Eggerthella lenta DSM 2243 spent medium versus uninoculated defined medium with 1 mM acetate

The type strain DSM 2243 of Eggerthella lenta, a gut Actinobacterium that does not metabolize sugars, was grown anaerobically for 50 h in defined EDM1 medium containing 1 mM acetate. Its supernatant was compared with uninoculated medium incubated alongside it, using HILIC LC-MS in negative mode. Changes therefore show what the bacterium consumed from the medium or released into it.

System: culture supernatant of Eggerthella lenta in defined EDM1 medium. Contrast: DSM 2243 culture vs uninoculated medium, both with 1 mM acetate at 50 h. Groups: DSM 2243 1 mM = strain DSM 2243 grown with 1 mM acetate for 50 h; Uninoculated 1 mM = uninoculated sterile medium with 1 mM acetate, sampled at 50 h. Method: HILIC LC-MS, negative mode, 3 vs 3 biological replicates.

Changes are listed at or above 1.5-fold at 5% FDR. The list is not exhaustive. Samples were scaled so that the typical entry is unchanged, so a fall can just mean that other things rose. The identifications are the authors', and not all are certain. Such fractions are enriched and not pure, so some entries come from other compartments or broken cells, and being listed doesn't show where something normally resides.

Of 58 compounds compared, 13 were higher and 3 lower in “DSM 2243 1 mM” than in “Uninoculated 1 mM”.

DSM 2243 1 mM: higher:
molecule	fold	replicates_agreeing
Uridine	85×	3/3
Glutamine	51×	3/3
N-Acetylornithine	15×	3/3
Thymidine	10×	3/3
Citrulline	9.9×	3/3
Orotic acid	9.5×	3/3
N-Acetyltryptophan	8.4×	3/3
Indoleacetic acid	8.3×	3/3
Ornithine	6.6×	3/3
4,6-Dihydroxypyrimidine	3.9×	3/3
Glutamic acid	3.7×	3/3
Leucinic acid	3.1×	3/3
Phenyllactic acid	2.4×	3/3

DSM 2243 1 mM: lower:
metabolite	fold	replicates_agreeing
Pro-Arg	68×	3/3
Ile-Arg	8.4×	2/2

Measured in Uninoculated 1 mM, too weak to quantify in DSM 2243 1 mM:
molecule	replicates_detected
Guanine	3/3

Citrulline, ornithine and N-acetylornithine rose while the dipeptides Pro-Arg and Ile-Arg fell, consistent with uptake of arginine-containing peptides and arginine breakdown for ATP. The pyrimidines uridine, thymidine and orotic acid accumulated strongly. Guanine was not detected after growth, suggesting it was taken up.